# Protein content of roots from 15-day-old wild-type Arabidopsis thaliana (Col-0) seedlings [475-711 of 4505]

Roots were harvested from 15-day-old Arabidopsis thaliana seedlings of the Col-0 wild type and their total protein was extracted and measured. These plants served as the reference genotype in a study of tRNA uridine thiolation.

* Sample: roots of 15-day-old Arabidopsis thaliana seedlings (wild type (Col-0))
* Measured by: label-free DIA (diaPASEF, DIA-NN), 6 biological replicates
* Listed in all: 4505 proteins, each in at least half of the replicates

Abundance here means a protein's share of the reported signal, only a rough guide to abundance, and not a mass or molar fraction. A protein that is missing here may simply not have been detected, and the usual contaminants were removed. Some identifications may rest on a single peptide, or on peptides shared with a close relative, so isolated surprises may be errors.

rank,gene,accession,name,abundance (%)
475,CSP4,Q38896,Cold shock domain-containing protein 4,0.048
476,RPS12A,Q9S9P1,Small ribosomal subunit protein eS12z,0.048
477,RPS20B,Q9STY6,Small ribosomal subunit protein uS10y,0.048
478,RPS11C,P42733,Small ribosomal subunit protein uS17x,0.047
479,IGMT5,Q9SRD4,Indole glucosinolate O-methyltransferase 5,0.047
480,TUFA,Q9ZT91,"Elongation factor Tu, mitochondrial",0.047
481,RPL5A,Q8LBI1,Large ribosomal subunit protein uL18z,0.047
482,PBG1,Q7DLR9,Proteasome subunit beta type-4,0.047
483,PBA1,Q8LD27,Proteasome subunit beta type-6,0.047
484,PRXIIF,Q9M7T0,"Peroxiredoxin-2F, mitochondrial",0.047
485,TIP2-2,Q41975,Probable aquaporin TIP2-2,0.046
486,At1g29470,Q6NPR7,Probable methyltransferase PMT24,0.046
487,UCR1-1,Q94JS0,"Cytochrome b-c1 complex subunit Rieske-1, mitochondrial",0.046
488,CYP71B7,Q96514,Cytochrome P450 71B7,0.046
489,RPL28C,Q9M0E2,Large ribosomal subunit protein eL28y,0.046
490,KIN14P,Q0WN69,Kinesin-like protein KIN-14P,0.046
491,At4g26910,Q8H107,"Dihydrolipoyllysine-residue succinyltransferase component of 2-oxoglutarate dehydrogenase complex 2, mitochondrial",0.046
492,At4g10480,Q9SZY1,Nascent polypeptide-associated complex subunit alpha-like protein 4,0.046
493,PED1,Q56WD9,"3-ketoacyl-CoA thiolase 2, peroxisomal",0.045
494,AVP1,P31414,Pyrophosphate-energized vacuolar membrane proton pump 1,0.045
495,RPS12C,Q9SKZ3,Small ribosomal subunit protein eS12y,0.045
496,PAE1,O81149,Proteasome subunit alpha type-5-A,0.045
497,RPS27A/RPS27B,O64650,Small ribosomal subunit protein eS27z,0.045
498,VHA-H,Q9LX65,V-type proton ATPase subunit H,0.045
499,At1g23190,O49299,"Probable phosphoglucomutase, cytoplasmic 1",0.045
500,KAS2,Q9C9P4,"3-oxoacyl-[acyl-carrier-protein] synthase II, chloroplastic",0.045
501,BIG,Q9SRU2,Auxin transport protein BIG,0.045
502,FKBP15-2,Q38936,Peptidyl-prolyl cis-trans isomerase FKBP15-2,0.045
503,NADP-ME4,Q9CA83,"NADP-dependent malic enzyme 4, chloroplastic",0.045
504,HOL1,Q0WP12,Thiocyanate methyltransferase 1,0.045
505,HSP70-14,Q9S7C0,Heat shock 70 kDa protein 14,0.045
506,TMN6,Q9C720,Transmembrane 9 superfamily member 6,0.044
507,RGGC,Q9LVT8,RGG repeats nuclear RNA binding protein C,0.044
508,PATL1,Q56WK6,Patellin-1,0.044
509,OFUT1,Q8W486,O-fucosyltransferase 1,0.044
510,At1g31730,Q8L7A9,AP-4 complex subunit epsilon,0.044
511,ADH2,Q96533,Alcohol dehydrogenase class-3,0.043
512,ASP5,P46248,"Aspartate aminotransferase, chloroplastic",0.043
513,MTHFR1,Q9SE60,Methylenetetrahydrofolate reductase (NADH) 1,0.043
514,SMC2-1,Q9C5Y4,Structural maintenance of chromosomes protein 2-1,0.043
515,At2g20360,Q9SK66,"NADH dehydrogenase [ubiquinone] 1 alpha subcomplex subunit 9, mitochondrial",0.043
516,AHA8,Q9M2A0,"ATPase 8, plasma membrane-type",0.043
517,SCAMP5,Q9SXA5,Secretory carrier-associated membrane protein 5,0.043
518,RPN6,Q9LP45,26S proteasome non-ATPase regulatory subunit 11 homolog,0.043
519,IDH6,Q8LG77,"Isocitrate dehydrogenase [NAD] catalytic subunit 6, mitochondrial",0.042
520,HSP90-3,P51818,Heat shock protein 90-3,0.042
521,RPL35A,Q9SF53,Large ribosomal subunit protein uL29z,0.042
522,PGD1,Q9SH69,"6-phosphogluconate dehydrogenase, decarboxylating 1, chloroplastic",0.042
523,G6PD5,Q9LK23,"Glucose-6-phosphate 1-dehydrogenase 5, cytoplasmic",0.042
524,DIR6,Q9SUQ8,Dirigent protein 6,0.042
525,GSTU8,Q9SR36,Glutathione S-transferase U8,0.042
526,At5g59870,Q9FJE8,Probable histone H2A.7,0.042
527,PBF1,P42742,Proteasome subunit beta type-1,0.042
528,PYD1,Q9LVI9,"Dihydropyrimidine dehydrogenase (NADP(+)), chloroplastic",0.042
529,CML14,Q8VZ50,Probable calcium-binding protein CML14,0.041
530,GGT3,Q9M0G0,Glutathione hydrolase 3,0.041
531,PAG1,O23715,Proteasome subunit alpha type-3,0.041
532,IIL1,Q94AR8,"3-isopropylmalate dehydratase large subunit, chloroplastic",0.041
533,RPP2A,P51407,Large ribosomal subunit protein P2z,0.041
534,RPN11,Q9LT08,26S proteasome non-ATPase regulatory subunit 14 homolog,0.041
535,At5g08530,Q9FNN5,"NADH dehydrogenase [ubiquinone] flavoprotein 1, mitochondrial",0.041
536,NIT1,P32961,Nitrilase 1,0.041
537,APXS,Q42592,"L-ascorbate peroxidase S, chloroplastic/mitochondrial",0.041
538,NMT1,Q9FR44,Phosphoethanolamine N-methyltransferase 1,0.04
539,PGIP1,Q9M5J9,Polygalacturonase inhibitor 1,0.04
540,ATTI4,Q8RYE7,Defensin-like protein 196,0.04
541,IDH5,Q945K7,"Isocitrate dehydrogenase [NAD] catalytic subunit 5, mitochondrial",0.04
542,At1g60710,Q93ZN2,Probable aldo-keto reductase 4,0.04
543,At1g24360,P33207,"3-oxoacyl-[acyl-carrier-protein] reductase, chloroplastic",0.04
544,CCT4,Q9LV21,T-complex protein 1 subunit delta,0.04
545,CATHB3,Q94K85,Cathepsin B-like protease 3,0.04
546,EPSIN2,Q67YI9,Clathrin interactor EPSIN 2,0.04
547,RPP1C,Q8LEQ0,Large ribosomal subunit protein P1y,0.04
548,FUM1,P93033,"Fumarate hydratase 1, mitochondrial",0.039
549,At2g47380/At3g62400,O22912,Probable cytochrome c oxidase subunit 5C-1,0.039
550,At4g16260,Q8VZJ2,"Probable glucan endo-1,3-beta-glucosidase At4g16260",0.039
551,At4g34450,Q0WW26,Coatomer subunit gamma,0.039
552,PAB8,Q9FXA2,Polyadenylate-binding protein 8,0.039
553,RPP1A,Q8LCW9,Large ribosomal subunit protein P1w,0.039
554,DHAR2,Q9FRL8,Glutathione S-transferase DHAR2,0.039
555,G6PD2,Q9FY99,"Glucose-6-phosphate 1-dehydrogenase 2, chloroplastic",0.039
556,MUR1,P93031,"GDP-mannose 4,6 dehydratase 2",0.039
557,CPN60A1,P21238,"Chaperonin 60 subunit alpha 1, chloroplastic",0.039
558,RPL32B,Q9FHG2,Large ribosomal subunit protein eL32y,0.039
559,GLL23,Q8W4H8,Inactive GDSL esterase/lipase-like protein 23,0.039
560,GNL1,Q9FLY5,ARF guanine-nucleotide exchange factor GNL1,0.039
561,BCA4,Q94CE4,Beta carbonic anhydrase 4,0.039
562,GRXC4,Q8LFQ6,Glutaredoxin-C4,0.039
563,GSL-OH,Q9SKK4,Probable 2-oxoacid dependent dioxygenase,0.038
564,PFP-BETA1,Q8W4M5,Pyrophosphate--fructose 6-phosphate 1-phosphotransferase subunit beta 1,0.038
565,At5g08180,Q9LEY9,H/ACA ribonucleoprotein complex subunit 2-like protein,0.038
566,VHA-D,Q9XGM1,V-type proton ATPase subunit D,0.038
567,SSL9,Q9M1J6,Protein STRICTOSIDINE SYNTHASE-LIKE 9,0.038
568,GRF7,Q96300,14-3-3-like protein GF14 nu,0.038
569,VHA-a3,Q8W4S4,V-type proton ATPase subunit a3,0.038
570,TUBB9,P29517,Tubulin beta-9 chain,0.038
571,NDK4,Q8LAH8,"Nucleoside diphosphate kinase IV, chloroplastic/mitochondrial",0.038
572,CBR2,P83291,NADH-cytochrome b5 reductase-like protein,0.038
573,BZIP18,O22873,bZIP transcription factor 18,0.038
574,At3g02760,F4IYF8,"Histidine--tRNA ligase, cytoplasmic",0.038
575,RPL36AA,O23290,Large ribosomal subunit protein eL42z/eL42y,0.038
576,RIDA,Q94JQ4,"Reactive Intermediate Deaminase A, chloroplastic",0.038
577,GMD1,Q9SNY3,"GDP-mannose 4,6 dehydratase 1",0.038
578,NAD9,Q95748,NADH dehydrogenase [ubiquinone] iron-sulfur protein 3,0.038
579,APY2,Q9SPM5,Apyrase 2,0.038
580,VHA-c1/VHA-c3/VHA-c5/…,P0DH92,V-type proton ATPase subunit c1,0.037
581,UBQ9,Q9FHQ6,Polyubiquitin 9,0.037
582,HSP90-5,Q9SIF2,"Heat shock protein 90-5, chloroplastic",0.037
583,ACO1,Q42560,Aconitate hydratase 1,0.037
584,PATL3,Q56Z59,Patellin-3,0.037
585,FATA,Q42561,"Oleoyl-acyl carrier protein thioesterase 1, chloroplastic",0.037
586,MSRB5,Q9ZS91,Peptide methionine sulfoxide reductase B5,0.037
587,PGM2,Q9M9K1,"Probable 2,3-bisphosphoglycerate-independent phosphoglycerate mutase 2",0.037
588,FKBP62,Q38931,Peptidyl-prolyl cis-trans isomerase FKBP62,0.037
589,CAC2,O04983,"Biotin carboxylase, chloroplastic",0.037
590,RPS25B,Q9SIK2,Small ribosomal subunit protein eS25y,0.037
591,RANBP1A,Q9LMK7,Ran-binding protein 1 homolog a,0.037
592,NMT2,Q944H0,Phosphoethanolamine N-methyltransferase 2,0.037
593,RPL13D,Q9FF90,Large ribosomal subunit protein eL13x,0.036
594,RABC1,O23657,Ras-related protein RABC1,0.036
595,CYP19-4,Q8LDP4,Peptidyl-prolyl cis-trans isomerase CYP19-4,0.036
596,CYS6,Q8H0X6,Cysteine proteinase inhibitor 6,0.036
597,CCaP1,Q9SXE9,Cytosolic calcium-binding protein 1,0.036
598,PPA6,Q9LXC9,"Soluble inorganic pyrophosphatase 6, chloroplastic",0.036
599,At1g75600,Q9LR02,Histone H3-like 3,0.036
600,UBA1,P93028,Ubiquitin-activating enzyme E1 1,0.036
601,At3g24170,P48641,"Glutathione reductase, cytosolic",0.036
602,RPT2A,Q9SZD4,26S proteasome regulatory subunit 4 homolog A,0.036
603,GLY3,Q9C8L4,"Persulfide dioxygenase ETHE1 homolog, mitochondrial",0.036
604,HAG1,Q9AR19,Histone acetyltransferase GCN5,0.036
605,PCK1,Q9T074,Phosphoenolpyruvate carboxykinase (ATP) 1,0.036
606,KAS1,P52410,"3-oxoacyl-[acyl-carrier-protein] synthase I, chloroplastic",0.036
607,GLYR1,Q9LSV0,Glyoxylate/succinic semialdehyde reductase 1,0.036
608,GSTZ1,Q9ZVQ3,Glutathione S-transferase Z1,0.035
609,LACS4,Q9T0A0,Long chain acyl-CoA synthetase 4,0.035
610,TKL-2,F4IW47,"Transketolase-2, chloroplastic",0.035
611,ACCT2,Q8S4Y1,Acetyl-CoA acetyltransferase 2,0.035
612,PIN1,Q9SL42,Peptidyl-prolyl cis-trans isomerase Pin1,0.035
613,XERO2,P42758,Dehydrin Xero 2,0.035
614,FPS1,Q09152,"Farnesyl pyrophosphate synthase 1, mitochondrial",0.035
615,RPN5A,Q9FIB6,26S proteasome non-ATPase regulatory subunit 12 homolog A,0.035
616,PDIL1-2,Q9SRG3,Protein disulfide isomerase-like 1-2,0.035
617,VHA-d2,Q9LHA4,V-type proton ATPase subunit d2,0.035
618,PIP1-1,P61837,Aquaporin PIP1-1,0.035
619,At1g62020,Q94A40,Coatomer subunit alpha-1,0.035
620,GSTL2,Q9M2W2,"Glutathione S-transferase L2, chloroplastic",0.035
621,RPT1A,Q9SSB5,26S proteasome regulatory subunit 7 homolog A,0.035
622,PFP-ALPHA1,Q9SYP2,Pyrophosphate--fructose 6-phosphate 1-phosphotransferase subunit alpha 1,0.034
623,ASP1,P46643,"Aspartate aminotransferase, mitochondrial",0.034
624,RPL14A,Q9SIM4,Large ribosomal subunit protein eL14z,0.034
625,CKL9,Q9ZWB3,Casein kinase 1-like protein 9,0.034
626,PBD2,O24633,Proteasome subunit beta type-2-B,0.034
627,RPN10,P55034,26S proteasome non-ATPase regulatory subunit 4 homolog,0.034
628,CCT5,O04450,T-complex protein 1 subunit epsilon,0.034
629,GPX2,O04922,Probable glutathione peroxidase 2,0.034
630,PPA2,P21216,Soluble inorganic pyrophosphatase 2,0.034
631,GSTU13,Q9FUS6,Glutathione S-transferase U13,0.034
632,ALEU,Q8H166,Thiol protease aleurain,0.034
633,NAD7,P93306,NADH dehydrogenase [ubiquinone] iron-sulfur protein 2,0.034
634,RPN1A,Q9SIV2,26S proteasome non-ATPase regulatory subunit 2 homolog A,0.034
635,PER72,Q9FJZ9,Peroxidase 72,0.034
636,ACLB-1,Q9C522,ATP-citrate synthase beta chain protein 1,0.034
637,At4g02580,O22769,"NADH dehydrogenase [ubiquinone] flavoprotein 2, mitochondrial",0.034
638,XYL1,Q9S7Y7,Alpha-xylosidase 1,0.033
639,PAF1,P34066,Proteasome subunit alpha type-1-A,0.033
640,At1g75280,P52577,Isoflavone reductase homolog P3,0.033
641,YchF1,Q9SA73,Obg-like ATPase 1,0.033
642,HSP70-6,Q9STW6,"Heat shock 70 kDa protein 6, chloroplastic",0.033
643,At2g21160,P45434,Translocon-associated protein subunit alpha,0.033
644,NIT3,P46010,Nitrilase 3,0.033
645,PAC1,O81148,Proteasome subunit alpha type-4-A,0.033
646,RPL27B,Q8LCL3,Large ribosomal subunit protein eL27y,0.033
647,At2g33210,Q8L7B5,"Chaperonin CPN60-like 1, mitochondrial",0.033
648,ALDH7B4,Q9SYG7,Aldehyde dehydrogenase family 7 member B4,0.033
649,CCT3,Q84WV1,T-complex protein 1 subunit gamma,0.033
650,OEP163,O48528,"Outer envelope pore protein 16-3, chloroplastic/mitochondrial",0.033
651,GAMMACAL1,Q9FMV1,"Gamma carbonic anhydrase-like 1, mitochondrial",0.033
652,PBC1,Q9XI05,Proteasome subunit beta type-3-A,0.033
653,CBR1,Q9ZNT1,NADH--cytochrome b5 reductase 1,0.033
654,PPA5,O82597,Soluble inorganic pyrophosphatase 5,0.033
655,FTA,Q9LX33,Protein farnesyltransferase/geranylgeranyltransferase type-1 subunit alpha,0.033
656,PTAC6,Q9XI19,"PLASTID TRANSCRIPTIONALLY ACTIVE protein 6, chloroplastic",0.033
657,RH14,Q8H136,DEAD-box ATP-dependent RNA helicase 14,0.032
658,ACLA-3,O80526,ATP-citrate synthase alpha chain protein 3,0.032
659,AMC4,O64517,Metacaspase-4,0.032
660,HIPL1,Q9SSG3,HIPL1 protein,0.032
661,SEC31B,Q8L611,Protein transport protein SEC31 homolog B,0.032
662,MORF8,Q9LKA5,"Multiple organellar RNA editing factor 8, chloroplastic/mitochondrial",0.032
663,ALAAT1,F4I7I0,"Alanine aminotransferase 1, mitochondrial",0.032
664,EXO84C,Q9SY60,Exocyst complex component EXO84C,0.032
665,RPL8C,Q42064,Large ribosomal subunit protein uL2x,0.032
666,GSTU26,Q9SHH8,Glutathione S-transferase U26,0.032
667,MS3,Q0WNZ5,"5-methyltetrahydropteroyltriglutamate--homocysteine methyltransferase 3, chloroplastic",0.032
668,MT-CYB,P42792,Cytochrome b,0.032
669,SMP2,O23174,Pre-mRNA-splicing factor SLU7-B,0.032
670,UMK3,O04905,UMP-CMP kinase 3,0.032
671,CYP20-1,Q9SP02,Peptidyl-prolyl cis-trans isomerase CYP20-1,0.032
672,At4g31480,Q9SV21,Coatomer subunit beta-1,0.032
673,RPL12B,Q9LFH5,Large ribosomal subunit protein uL11y,0.032
674,MVD1,O23722,"Diphosphomevalonate decarboxylase MVD1, peroxisomal",0.032
675,SOT16,Q9C9D0,Cytosolic sulfotransferase 16,0.032
676,GSTU25,Q9SHH7,Glutathione S-transferase U25,0.032
677,SDH2-1,Q8LBZ7,"Succinate dehydrogenase [ubiquinone] iron-sulfur subunit 1, mitochondrial",0.032
678,GSH1,P46309,"Glutamate--cysteine ligase, chloroplastic",0.032
679,RPL37B/RPL37C/RPL37A,Q43292,Large ribosomal subunit protein eL37y,0.032
680,PPT1,Q8RXN3,"Phosphoenolpyruvate/phosphate translocator 1, chloroplastic",0.032
681,GGP1,Q9M0A7,Gamma-glutamyl peptidase 1,0.032
682,VAMP721,Q9ZTW3,Vesicle-associated membrane protein 721,0.032
683,CIB22,Q945M1,NADH dehydrogenase [ubiquinone] 1 beta subcomplex subunit 9,0.031
684,PBB1,O23710,Proteasome subunit beta type-7-A,0.031
685,ASP2,P46645,"Aspartate aminotransferase, cytoplasmic isozyme 1",0.031
686,ATJ2,P42825,Chaperone protein dnaJ 2,0.031
687,RABD1,Q9ZRE2,Ras-related protein RABD1,0.031
688,PBE1,O23717,Proteasome subunit beta type-5-A,0.031
689,RPL34B,Q9FE65,Large ribosomal subunit protein eL34y,0.031
690,EMB3003,Q9C8P0,"Dihydrolipoyllysine-residue acetyltransferase component 5 of pyruvate dehydrogenase complex, chloroplastic",0.031
691,CYP83B1,O65782,Cytochrome P450 83B1,0.031
692,RPT6B,Q94BQ2,26S proteasome regulatory subunit 8 homolog B,0.031
693,PPC3-1.2,Q9SIU8,Probable protein phosphatase 2C 20,0.031
694,TIL,Q9FGT8,Temperature-induced lipocalin-1,0.031
695,PGK1,Q9LD57,"Phosphoglycerate kinase 1, chloroplastic",0.031
696,SBT4.12,Q8L7D2,Subtilisin-like protease SBT4.12,0.031
697,OST48,Q944K2,Dolichyl-diphosphooligosaccharide--protein glycosyltransferase 48 kDa subunit,0.031
698,GRF9,Q96299,14-3-3-like protein GF14 mu,0.031
699,COPT2,Q9STG2,Copper transporter 2,0.031
700,CPEFG,Q9SI75,"Elongation factor G, chloroplastic",0.031
701,PKP1,Q9LIK0,"Plastidial pyruvate kinase 1, chloroplastic",0.03
702,RPN7,Q93Y35,26S proteasome non-ATPase regulatory subunit 6 homolog,0.03
703,CML13,Q94AZ4,Probable calcium-binding protein CML13,0.03
704,LYK3,F4IB81,LysM domain receptor-like kinase 3,0.03
705,At5g15280,Q9LXF4,"Pentatricopeptide repeat-containing protein At5g15280, mitochondrial",0.03
706,CCaP2,O65370,Cytosolic calcium-binding protein 2,0.03
707,RPT4B,Q9MAK9,26S proteasome regulatory subunit S10B homolog B,0.03
708,CCT7,Q9SF16,T-complex protein 1 subunit eta,0.03
709,ALDH22A1,Q0WSF1,Aldehyde dehydrogenase 22A1,0.03
710,RABE1C,P28186,Ras-related protein RABE1c,0.03
711,At1g52740,Q9C944,Probable histone H2A variant 3,0.03